# Ccdc124 – Coiled-coil domain containing 124 in Cricetulus griseus

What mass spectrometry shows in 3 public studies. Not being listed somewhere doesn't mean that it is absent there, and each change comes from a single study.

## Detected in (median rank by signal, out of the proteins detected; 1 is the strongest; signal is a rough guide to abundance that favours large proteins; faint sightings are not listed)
- CHO-K1 cells — no. 1800 of 5000 (2 studies, 1700 to 1900)
- CHO-K1GS cells — no. 2600 of 4700 (1 study)

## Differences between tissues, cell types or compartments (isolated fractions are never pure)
- small extracellular vesicles vs soluble host cell protein, late death phase — Cricetulus griseus CHO-K1 cells — quantified only in HCP late death (n=2)